Vha36-1 V-type proton ATPase subunit D 1, Drosophila melanogaster

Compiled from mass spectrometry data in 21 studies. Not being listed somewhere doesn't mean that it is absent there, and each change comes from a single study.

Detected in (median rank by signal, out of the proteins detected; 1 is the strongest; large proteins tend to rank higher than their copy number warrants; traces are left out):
prepupa	#250 of 6900 (1 study)
midgut	#120 of 1400 (3 studies, 82 to 310)
head	#350 of 4600 (4 studies, 140 to 1100)
female reproductive tract	#250 of 1700 (1 study)
larva	#480 of 5100 (2 studies, 400 to 560)
preblastoderm embryo extract	#360 of 2500 (1 study)
S2R+ cells	#560 of 4200 (1 study)
whole body	#570 of 3100 (3 studies, 360 to 1100)
trachea	#340 of 700 (1 study)
embryo	#560 of 1600 (1 study)
testis	#1400 of 5700 (1 study)
male accessory gland	#880 of 1500 (1 study)
flight muscle	#1400 of 2200 (1 study)

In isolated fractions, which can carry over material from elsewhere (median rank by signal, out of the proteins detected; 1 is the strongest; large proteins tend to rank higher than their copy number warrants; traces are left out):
brain, mitochondria	#220 of 2000 (1 study)
L2-4 cells, cytoplasm	#390 of 3300 (1 study)
L2-4 cells, membranes	#590 of 3900 (1 study)
L2-4 cells, chromatin	#690 of 3400 (1 study)
S2 cells, lipid droplets	#770 of 4100 (1 study)
L2-4 cells, soluble nuclear extract	#760 of 3800 (1 study)

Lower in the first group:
dissected guts of adult female Drosophila melanogaster; P. entomophila infection (16 h) vs uninfected: 2.6-fold (n=5)